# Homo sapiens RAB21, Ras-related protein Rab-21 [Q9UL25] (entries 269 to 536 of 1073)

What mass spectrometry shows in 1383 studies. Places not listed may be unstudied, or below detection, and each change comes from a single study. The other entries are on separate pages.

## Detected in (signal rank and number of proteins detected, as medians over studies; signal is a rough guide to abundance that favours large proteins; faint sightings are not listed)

  CuFi-5 cells  no. 1100 of 3700 (1 study)
  temporal artery  no. 1200 of 4200 (1 study)
  imBMEP-A cells  no. 1100 of 3500 (1 study)
  H460 cells  no. 1200 of 4800 (2 studies, 980 to 1500)
  hCMEC/D3 cells  no. 1300 of 5500 (2 studies, 900 to 1700)
  temporal lobe  no. 1100 of 3800 (1 study)
  acute myeloid leukemia cells  no. 1200 of 4300 (1 study)
  N/TERT keratinocytes  no. 1200 of 4700 (1 study)
  bone marrow  no. 1100 of 3800 (2 studies, 740 to 1500)
  peripheral blood mononuclear cells  no. 1400 of 5900 (5 studies, 1100 to 3900)
  skin  no. 1100 of 3700 (7 studies, 800 to 1700)
  colon goblet cells  no. 1500 of 6800 (1 study)
  H1688 cells  no. 840 of 2200 (1 study)
  intestinal epithelial cell monolayers  no. 1300 of 5500 (1 study)
  EGI-1 cells  no. 1400 of 5800 (1 study)
  LM3 cells  no. 1300 of 5300 (1 study)
  NB1 cells  no. 1600 of 8300 (2 studies, 1300 to 2000)
  SCC61 cells  no. 1000 of 3300 (1 study)
  KYSE-270 cells  no. 1600 of 8300 (1 study)
  surgical drain fluid  no. 740 of 1700 (1 study)
  peripheral blood leukemia cells  no. 1400 of 5600 (3 studies, 1000 to 1500)
  HFF-1 cells  no. 1200 of 4700 (4 studies, 640 to 1400)
  VCaP cells  no. 1400 of 6300 (2 studies)
  LOUCY cells  no. 1100 of 3600 (1 study)
  JSQ-3 cells  no. 1000 of 3300 (1 study)
  WaGa cells (Homo sapiens with Merkel cell polyomavirus)  no. 1200 of 4200 (1 study)
  Huh-7 Lunet cells  no. 940 of 2700 (1 study)
  mobilized peripheral blood CD34+ cells  no. 1700 of 8300 (1 study)
  left ventricle myocardium  no. 960 of 2700 (2 studies, 670 to 1200)
  CD4+ T cells  no. 1600 of 7700 (3 studies, 620 to 1800)
  HepG2 cells  no. 1400 of 6200 (19 studies, middle half 1300 to 1800)
  HPB-ALL cells  no. 1000 of 3200 (1 study)
  IMR-32 cells  no. 1000 of 3200 (1 study)
  UMRC-2 cells  no. 900 of 2400 (1 study)
  cerebral organoids  no. 1400 of 5700 (8 studies, middle half 1100 to 1900)
  midbrain organoids  no. 1200 of 4400 (2 studies, 1100 to 1400)
  bronchial epithelial cells  no. 1100 of 3700 (3 studies, 790 to 1300)
  low-grade serous ovarian cancer cells  no. 1100 of 3400 (1 study)
  HMEC-1 cells  no. 1100 of 3300 (1 study)
  right atrial appendage  no. 1200 of 3900 (1 study)
  keratinocytes  no. 1200 of 4100 (6 studies, 810 to 1600)
  pelvis bone marrow  no. 1400 of 5500 (1 study)
  MNT-1 cells  no. 1400 of 5800 (2 studies, 690 to 2100)
  MOLM-13 cells  no. 1400 of 5800 (3 studies, 1400 to 1700)
  pancreatic tumor  no. 1300 of 5100 (4 studies, 900 to 2700)
  seminal plasma  no. 520 of 780 (1 study)
  Huh7 cells (Homo sapiens with Dengue virus)  no. 800 of 1800 (1 study)
  alveoli  no. 700 of 1400 (1 study)
  anterior lens capsule  no. 1400 of 5500 (1 study)
  NALM-6 cells  no. 1700 of 8100 (1 study)
  kidney  no. 1100 of 3600 (6 studies, 980 to 1900)
  NCI-H1975 cells  no. 1400 of 5500 (2 studies, 1200 to 1600)
  iPSC-derived cardiomyocytes  no. 1500 of 6000 (7 studies, 1100 to 2500)
  chronic lymphocytic leukemia cells  no. 1200 of 3800 (3 studies, 1100 to 1300)
  aortic valve  no. 1200 of 3800 (1 study)
  AML cells  no. 1400 of 5800 (4 studies, 1100 to 1800)
  A549-ACE2 cells (Homo sapiens with Severe acute respiratory syndrome-related coronavirus)  no. 1400 of 5700 (1 study)
  type 1 skeletal muscle fibers  no. 820 of 1900 (1 study)
  MUTZ-3 cells  no. 1200 of 4200 (1 study)
  T cells  no. 1200 of 3900 (6 studies, 480 to 1800)
  NCI-H1650 cells  no. 1100 of 3300 (1 study)
  SW480 cells  no. 1500 of 6500 (9 studies, middle half 960 to 1700)
  bronchial epithelial cells (Homo sapiens with Severe acute respiratory syndrome coronavirus 2)  no. 1400 of 5400 (1 study)
  carotid atherosclerotic plaque  no. 1000 of 3000 (2 studies, 1000 to 1100)
  skin fibroblasts  no. 1200 of 4300 (8 studies, middle half 1200 to 1900)
  MDA-MB-231 cells  no. 1300 of 4700 (34 studies, middle half 1000 to 1600)
  hTERT RPE-1 cells  no. 1600 of 7100 (3 studies, 1100 to 1900)
  cardiac fibroblasts  no. 1200 of 3900 (1 study)
  CHLA-266 cells  no. 1000 of 2700 (1 study)
  H4 neuroglioma cells  no. 1100 of 3500 (1 study)
  astrocytes (Homo sapiens with Human immunodeficiency virus 1 with Severe acute respiratory syndrome coronavirus 2)  no. 1400 of 5600 (1 study)
  epidermal keratinocytes  no. 1100 of 3400 (2 studies, 520 to 1700)
  peripheral blood AML blasts  no. 1400 of 5500 (1 study)
  HL-60 cells  no. 1400 of 5400 (5 studies, 930 to 3300)
  AsPC-1 cells  no. 1200 of 4000 (3 studies, 1200 to 3000)
  SUM159PT cells  no. 1400 of 5600 (5 studies, 820 to 4600)
  pluripotent stem cells  no. 1500 of 5600 (1 study)
  vertebra bone marrow  no. 1400 of 5400 (1 study)
  infrarenal aorta  no. 940 of 2300 (1 study)
  lung microvascular endothelial cells  no. 1300 of 4600 (1 study)
  rectal cancer  no. 1200 of 4000 (1 study)
  MV4-11 cells  no. 1600 of 6300 (6 studies, 1000 to 2300)
  THP-1 cells  no. 1300 of 4600 (18 studies, middle half 910 to 1500)
  endometrium  no. 1200 of 4000 (1 study)
  HEK293T cells  no. 1400 of 5400 (44 studies, middle half 1000 to 1600)
  tumor interstitial fluid  no. 930 of 2200 (1 study)
  Huh7 cells (Homo sapiens with Severe acute respiratory syndrome coronavirus 2)  no. 1500 of 5900 (2 studies, 1100 to 1900)
  Caco-2 cells  no. 1400 of 4900 (6 studies, 980 to 1900)
  SUP-T1 cells  no. 1000 of 2700 (2 studies, 960 to 1100)
  MRC-5 cells  no. 1200 of 3500 (3 studies, 830 to 2100)
  H4 cells  no. 1400 of 5100 (1 study)
  kidney cortex  no. 1300 of 4600 (2 studies, 1200 to 1500)
  endothelial cells  no. 1300 of 4300 (1 study)
  451Lu cells  no. 1200 of 4000 (1 study)
  RD cells (Homo sapiens with Enterovirus A71)  no. 1000 of 2600 (1 study)
  endothelial colony forming cells  no. 1800 of 8300 (1 study)
  A549 cells  no. 1600 of 6300 (28 studies, middle half 1200 to 2100)
  astrocytes (Homo sapiens with Severe acute respiratory syndrome coronavirus 2)  no. 1500 of 5600 (1 study)
  mature scar  no. 750 of 1400 (1 study)
  HT-1080 cells  no. 1400 of 5000 (5 studies, 1000 to 1700)
  BJ-5ta cells  no. 1600 of 6400 (1 study)
  kidney tubules  no. 1400 of 5000 (1 study)
  WM239A cells  no. 1700 of 7200 (1 study)
  HaCaT cells  no. 1500 of 5300 (6 studies, 350 to 3000)
  CCRF-CEM cells  no. 1200 of 3600 (1 study)
  WM-266-4 cells  no. 1000 of 2500 (1 study)
  skeletal muscle myotubes  no. 1200 of 3400 (2 studies, 620 to 1700)
  visceral adipose tissue  no. 980 of 2400 (2 studies, 920 to 1000)
  SW620 cells  no. 1400 of 5000 (6 studies, 970 to 2400)
  PNT1A cells  no. 1500 of 5300 (1 study)
  cardiac microtissue  no. 1200 of 3300 (1 study)
  epithelium overlying fibroblastic foci  no. 1000 of 2500 (1 study)
  OE33 cells  no. 1400 of 4600 (2 studies, 920 to 1800)
  JeKo-1 cells  no. 1500 of 5500 (1 study)
  trophoblast stem cells  no. 1500 of 5200 (2 studies, 1300 to 1700)
  T-ALL cells  no. 1400 of 4800 (2 studies, 350 to 2500)
  urothelial tumor cells  no. 1200 of 3700 (1 study)
  HUVEC-CS cells  no. 1600 of 5900 (1 study)
  MCF7-TR cells  no. 730 of 1300 (1 study)
  occipital cortex  no. 1300 of 3800 (1 study)
  SK-BR-3 cells  no. 1500 of 5600 (3 studies, 1000 to 2300)
  KM12 cells  no. 1500 of 5500 (2 studies, 1400 to 1700)
  LNCaP cells  no. 1600 of 6000 (7 studies, 760 to 1800)
  THP-1 cells (Homo sapiens with Semliki Forest virus)  no. 1400 of 4900 (1 study)
  BT40 cells  no. 1400 of 4600 (1 study)
  paraganglioma  no. 1200 of 3500 (1 study)
  MCF10A cells  no. 1500 of 5600 (9 studies, middle half 1300 to 1700)
  tumor pericytes  no. 1500 of 5600 (1 study)
  NT2-D1 cells  no. 1400 of 4800 (1 study)
  iPSC-derived microglia  no. 1400 of 4800 (4 studies, 1000 to 1800)
  SNU-423 cells  no. 1700 of 6600 (1 study)
  DU145 cells  no. 1600 of 6200 (2 studies, 1200 to 2000)
  differentiated neural progenitor cells  no. 1600 of 5900 (1 study)
  triple-negative breast cancer cells  no. 990 of 2300 (1 study)
  exocrine pancreas  no. 1600 of 5800 (2 studies, 1400 to 1700)
  duodenum  no. 720 of 1200 (1 study)
  podocytes  no. 1100 of 2700 (2 studies, 780 to 1400)
  parietal cortex  no. 1300 of 3700 (1 study)
  MOLT-16 cells  no. 1200 of 3400 (1 study)
  MKL-1 cells (Homo sapiens with Merkel cell polyomavirus)  no. 1300 of 3900 (1 study)
  astrocytes  no. 1300 of 4000 (3 studies, 1200 to 1400)
  colon  no. 1400 of 4300 (9 studies, middle half 1200 to 1800)
  H1944 cells  no. 1100 of 2700 (1 study)
  diffuse intrinsic pontine glioma cells  no. 1100 of 2600 (1 study)
  Hep3B2.1-7 cells  no. 1700 of 6600 (1 study)
  iPSC-derived myoblasts  no. 1600 of 5700 (1 study)
  Huh7 cells (Homo sapiens with Poliovirus)  no. 890 of 1800 (1 study)
  Caki-1 cells  no. 1200 of 3400 (1 study)
  olfactory mucosa  no. 1200 of 3300 (1 study)
  meningioma  no. 980 of 2100 (1 study)
  granulosa cells  no. 1300 of 4000 (4 studies, 1100 to 1400)
  Huh7 cells (Homo sapiens with Zika virus)  no. 900 of 1800 (1 study)
  bone marrow stromal cells  no. 1100 of 2800 (2 studies, 880 to 1400)
  heart left ventricle  no. 1200 of 3100 (5 studies, 680 to 1500)
  thyroid gland  no. 1400 of 4100 (2 studies)
  KGN cells  no. 1400 of 4100 (3 studies, 1100 to 1600)
  PeTa cells  no. 1300 of 3700 (1 study)
  HGEK-16 gingival keratinocytes (Homo sapiens with Aggregatibacter actinomycetemcomitans)  no. 1200 of 3300 (1 study)
  pericytes  no. 1700 of 6500 (1 study)
  lung tumor  no. 1500 of 4700 (5 studies, 1200 to 1700)
  ovary  no. 1300 of 3600 (2 studies, 1200 to 1300)
  synovial membrane  no. 1800 of 7000 (1 study)
  meninges  no. 1100 of 2800 (2 studies, 1100 to 1200)
  ileum  no. 1300 of 3500 (1 study)
  medulloblastoma  no. 1900 of 7700 (2 studies, 1700 to 2100)
  luminal progenitor cells  no. 1600 of 5800 (1 study)
  PEER cells  no. 1300 of 3400 (1 study)
  Huh7 xenograft tumor (Homo sapiens with Mus musculus)  no. 1400 of 4400 (1 study)
  proximal tubular epithelial cells  no. 1700 of 6400 (1 study)
  pancreatic islets  no. 1500 of 4700 (3 studies, 1300 to 2000)
  craniopharyngioma  no. 1300 of 3600 (1 study)
  HCT116 cells  no. 1600 of 5300 (33 studies, middle half 1400 to 1900)
  Panc-1 cells  no. 1800 of 6600 (5 studies, 1000 to 2100)
  SK-N-BE(2) cells (Homo sapiens with Human alphaherpesvirus 3)  no. 1600 of 5600 (1 study)
  MKN cells  no. 1000 of 2200 (1 study)
  HD-MB03 cells  no. 1400 of 4300 (2 studies, 920 to 2000)
  ES-2 cells  no. 1500 of 4800 (1 study)
  pluripotent stem cell-derived neurons  no. 1400 of 4100 (1 study)
  skeletal muscle  no. 1000 of 2200 (15 studies, middle half 790 to 1100)
  SW1990 cells  no. 1800 of 7000 (1 study)
  teratoma  no. 1300 of 3400 (1 study)
  skeletal muscle fibers  no. 1100 of 2300 (6 studies, 750 to 1500)
  Flp-In 293 cells  no. 1900 of 7700 (1 study)
  A375 cells  no. 1700 of 5800 (15 studies, middle half 1200 to 1800)
  iPSC-derived cardiac cells  no. 1800 of 6800 (1 study)
  LUHMES cells  no. 1500 of 4700 (2 studies, 1400 to 1700)
  honeycomb cyst airway  no. 1300 of 3500 (1 study)
  ECRF24 cells  no. 1300 of 3300 (1 study)
  SK-MEL-28 cells  no. 1800 of 7000 (2 studies, 1400 to 2300)
  hippocampal graft (Homo sapiens with Mus musculus)  no. 1900 of 7600 (1 study)
  intracellular in epithelial cells (Pseudomonas aeruginosa with Homo sapiens)  no. 1400 of 4200 (1 study)
  gastric tumor tissue immune cells  no. 900 of 1600 (1 study)
  NB4 cells  no. 1600 of 4900 (2 studies, 1300 to 1800)
  P12-ICHIKAWA cells  no. 1300 of 3300 (1 study)
  GAMG cells  no. 1900 of 7000 (2 studies, 1700 to 2000)
  high-grade glioma  no. 1500 of 4600 (1 study)
  H1792 cells  no. 1200 of 2900 (1 study)
  SW480 and SW620 cells  no. 1400 of 3700 (1 study)
  cortical neurons  no. 1000 of 2200 (1 study)
  myoblasts (Homo sapiens with Zika virus)  no. 1300 of 3300 (1 study)
  HK-2 cells (Homo sapiens with Severe acute respiratory syndrome coronavirus 2)  no. 1500 of 4300 (1 study)
  LM2 cells  no. 1900 of 7400 (1 study)
  HSB-2 cells  no. 1300 of 3300 (1 study)
  olfactory neuroepithelial cells  no. 1200 of 2900 (1 study)
  SH-SY5Y cells  no. 1900 of 7300 (14 studies, middle half 1300 to 2200)
  bladder cancer cell lines  no. 1600 of 4900 (1 study)
  HPAF-II cells  no. 1200 of 2700 (3 studies, 470 to 1300)
  EBC-1 cells  no. 1600 of 5000 (2 studies, 1400 to 1900)
  fibroblasts (Homo sapiens with Human betaherpesvirus 5)  no. 1900 of 6900 (1 study)
  umbilical vein endothelial cells  no. 1700 of 5600 (4 studies, 1600 to 2000)
  induced pluripotent stem cells  no. 2000 of 7300 (17 studies, middle half 1600 to 2400)
  RT-112 cells  no. 1200 of 2600 (2 studies, 570 to 1700)
  SK-HEP-1 cells  no. 1400 of 3600 (1 study)
  glioblastoma tumor  no. 1300 of 3100 (1 study)
  gastric cancer cell lines  no. 2000 of 7500 (1 study)
  choroid plexus organoids  no. 1800 of 6300 (1 study)
  SNU-C5 cells (Homo sapiens with Escherichia coli)  no. 2200 of 9100 (1 study)
  HMC3 cells  no. 2100 of 8100 (2 studies, 1100 to 3000)
  U-87 MG cells  no. 1700 of 5200 (4 studies, 950 to 2100)
  sputum  no. 1200 of 2600 (1 study)
  placenta  no. 1000 of 2100 (2 studies, 920 to 1200)
  retina  no. 1500 of 4100 (2 studies, 1200 to 1800)
  liver  no. 1600 of 4700 (19 studies, middle half 1400 to 1800)
  K562 cells  no. 1800 of 5900 (23 studies, middle half 1400 to 2100)
  Caco-2 cells (Homo sapiens with Severe acute respiratory syndrome coronavirus 2)  no. 1600 of 5100 (4 studies, 1200 to 1900)
  breast tumor  no. 1500 of 4400 (6 studies, 1100 to 2100)
  HFFF-TERT fibroblasts (Homo sapiens with Vaccinia virus)  no. 1900 of 6900 (2 studies, 1300 to 2500)
  HCT-15 cells  no. 1800 of 5900 (2 studies, 530 to 3000)
  prostate tumor xenograft  no. 900 of 1500 (1 study)
  BT-474 cells  no. 1800 of 5800 (4 studies, 1200 to 2500)
  H292 cells  no. 960 of 1700 (1 study)
  gastric tumor stroma  no. 920 of 1500 (1 study)
  dental pulp stem cells  no. 1600 of 4400 (1 study)
  urinary bladder  no. 1300 of 3100 (2 studies, 1000 to 1600)
  fibroblasts  no. 1800 of 5700 (6 studies, 660 to 3600)
  GP2d cells  no. 1900 of 6200 (1 study)
  SIG-M5 cells  no. 1800 of 5800 (1 study)
  cardiac endothelial cells  no. 2200 of 8400 (1 study)
  tonsil  no. 1400 of 3600 (2 studies)
  intrahepatic cholangiocarcinoma cell lines  no. 1200 of 2700 (1 study)
  medulloblastoma tumor  no. 2200 of 8300 (1 study)
  ACH-3P cells  no. 1200 of 2600 (1 study)
  breast cell lines  no. 1100 of 2300 (1 study)
  H226 cells  no. 1300 of 3100 (1 study)
  colon organoids  no. 1700 of 5400 (2 studies, 1500 to 2000)
  A549-hACE2 cells (Homo sapiens with Severe acute respiratory syndrome coronavirus 2)  no. 1900 of 6700 (1 study)
  esophagus  no. 1500 of 4000 (4 studies, 940 to 1700)
  MD55A3 cells  no. 2100 of 7700 (1 study)
  circulating osteoprogenitor cells  no. 1300 of 2900 (1 study)
  prefrontal cortex  no. 1700 of 5100 (2 studies, 1100 to 2300)
  temporal cortex  no. 1700 of 4800 (2 studies, 1600 to 1700)
  BT-20 cells  no. 1900 of 6000 (2 studies, 1500 to 2200)
  frontal lobe  no. 1300 of 3000 (1 study)
  A549-hACE2 cells  no. 2000 of 6700 (1 study)
  MIA PaCa-2 cells  no. 1900 of 6100 (9 studies, middle half 1700 to 2400)
  iPSC-derived neuronal cells  no. 2100 of 7600 (1 study)
  ARPE-19 cells  no. 1900 of 6600 (2 studies, 1200 to 2600)
  cortical organoids  no. 1700 of 4900 (4 studies, 1300 to 1800)
  SNU-C5 cells  no. 2100 of 8000 (1 study)
  aortic smooth muscle cells  no. 1700 of 5300 (1 study)
  pericytes (Homo sapiens with Human immunodeficiency virus 1 with Severe acute respiratory syndrome coronavirus 2)  no. 1900 of 6500 (1 study)
  ME-1 cells  no. 1800 of 5800 (1 study)
  BJ fibroblasts  no. 1200 of 2500 (1 study)
  liver endothelial cells  no. 2200 of 8400 (1 study)
  ALL-SIL cells  no. 1400 of 3300 (1 study)
  cancer-associated fibroblasts  no. 2000 of 6700 (2 studies, 1700 to 2200)
  HEL92.1.7 cells  no. 1800 of 5800 (1 study)
  Expi293F cells  no. 1400 of 3400 (1 study)